**TGF-β1 effects on proteins made by human alveolar type 2 cells in decellularized lung slices**

Type 2 alveolar epithelial cells from healthy human lungs were cultured in decellularized human lung slices, with heavy-isotope amino acids marking the proteins they synthesized. From day 7, some cultures received 2 ng/ml TGF-β1, a central driver of fibrosis and of epithelial-to-mesenchymal transition. Cell-made proteins at day 13 are compared between treated and untreated cultures.

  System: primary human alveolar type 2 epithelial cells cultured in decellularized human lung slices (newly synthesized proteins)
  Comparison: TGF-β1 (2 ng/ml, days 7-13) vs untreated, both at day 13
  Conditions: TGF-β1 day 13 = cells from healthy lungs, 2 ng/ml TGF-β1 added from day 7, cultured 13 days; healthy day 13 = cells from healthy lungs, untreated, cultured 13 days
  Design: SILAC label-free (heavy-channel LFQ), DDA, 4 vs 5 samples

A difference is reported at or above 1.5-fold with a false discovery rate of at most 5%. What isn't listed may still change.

Of 2503 proteins compared, 69 were higher and 21 lower in “TGF-β1 day 13” than in “healthy day 13”.

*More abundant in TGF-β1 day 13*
SERPINE1: 44x, 4/4 agree; ANGPTL4: 31x, 4/4 agree; LOX: 27x, 4/4 agree; SERPINA3: 20x, 4/4 agree; ITGAV: 19x, 4/4 agree; TGFBI: 15x, 4/4 agree; VIM: 13x, 4/4 agree; TAGLN: 12x, 4/4 agree; FN1: 11x, 4/4 agree; PTPN23: 11x, 4/4 agree; PDLIM4: 11x, 4/4 agree; CALD1: 9.6x, 4/4 agree; LAMC2: 9.3x, 4/4 agree; PDLIM7: 8.5x, 4/4 agree; VCAN: 8.5x, 4/4 agree; THBS1: 8.3x, 4/4 agree; PALLD: 8.2x, 4/4 agree; CCN2: 7.8x, 4/4 agree; DPYSL3: 7.7x, 4/4 agree; ITGB6: 6.9x, 4/4 agree; TP53I3: 6.6x, 4/4 agree; FBLIM1: 5.8x, 4/4 agree; TYMP: 5.6x, 4/4 agree; CP: 5.6x, 4/4 agree; ICAM1: 5.3x, 4/4 agree.
CSRP2: 4.8x, 4/4 agree; TNC: 4.8x, 4/4 agree; PRSS23: 4.6x, 4/4 agree; LAMB3: 4.3x, 4/4 agree; TGM2: 3.9x, 4/4 agree; POSTN: 3.9x, 4/4 agree; HTRA1: 3.9x, 4/4 agree; RRAD: 3.8x, 4/4 agree; TGFB1I1: 3.8x, 4/4 agree; NT5E: 3.2x, 4/4 agree; LAMA3: 3.2x, 4/4 agree; RAI14: 3x, 4/4 agree; ITGA2: 3x, 4/4 agree; COL1A1: 2.9x, 4/4 agree; TPM1: 2.9x, 4/4 agree; PEA15: 2.7x, 4/4 agree; MFGE8: 2.7x, 4/4 agree; SOD2: 2.7x, 4/4 agree; ACTN1: 2.5x, 4/4 agree; FTH1: 2.5x, 4/4 agree; FHL2: 2.5x, 4/4 agree; DBN1: 2.4x, 4/4 agree; SDC4: 2.3x, 4/4 agree; PDXK: 2.3x, 4/4 agree; CNN2: 2.2x, 4/4 agree.
CTSB: 2.1x, 4/4 agree; LAMB1: 2.1x, 4/4 agree; FLNB: 2x, 4/4 agree; TPM4: 2x, 4/4 agree; PML: 1.9x, 4/4 agree; HSPB1: 1.8x, 4/4 agree; TUBA4A: 1.8x, 4/4 agree; TMSB4X: 1.7x, 4/4 agree; ITGB1: 1.7x, 4/4 agree; GSN: 1.7x, 4/4 agree; TAGLN2: 1.7x, 4/4 agree; TES: 1.7x, 4/4 agree; NPC2: 1.6x, 4/4 agree; FLNA: 1.6x, 4/4 agree.

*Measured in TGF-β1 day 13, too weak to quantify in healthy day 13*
CTSE: 4/4 replicates; MMP10: 4/4 replicates; FMR1: 4/4 replicates; C1R: 4/4 replicates; PTGS2: 4/4 replicates.

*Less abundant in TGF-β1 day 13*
AKR1B10: 8.7x, 4/4 agree; TRIM29: 6.7x, 4/4 agree; GCLC: 6.6x, 4/4 agree; ALDH3A1: 5.5x, 4/4 agree; NHERF1: 4.6x, 4/4 agree; FGFBP1: 4.2x, 4/4 agree; PGC: 4.1x, 3/3 agree; ACSL3: 3x, 4/4 agree; PCCB: 3x, 4/4 agree; PDE12: 2.6x, 4/4 agree; ADIRF: 2.4x, 4/4 agree; DNAJB1: 2.1x, 4/4 agree; S100A14: 2x, 4/4 agree; FKBP5: 1.9x, 4/4 agree; MTHFD1: 1.9x, 4/4 agree; ACOT7: 1.8x, 4/4 agree.

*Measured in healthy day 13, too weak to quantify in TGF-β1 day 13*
GLUL: 5/5 replicates; SERPINB2: 5/5 replicates; DHRS9: 5/5 replicates; ADH7: 4/5 replicates; FAS: 4/5 replicates.

The increases read like a textbook TGF-β program: PAI-1 (SERPINE1), lysyl oxidase, TGFBI, fibronectin, CCN2, versican and tenascin, along with the mesenchymal and contractile proteins vimentin, transgelin and caldesmon. Among the decreases are the detoxifying enzymes AKR1B10, ALDH3A1 and GCLC. TGF-β1 also slows proliferation in this system, so part of the change may reflect fewer or less active cells.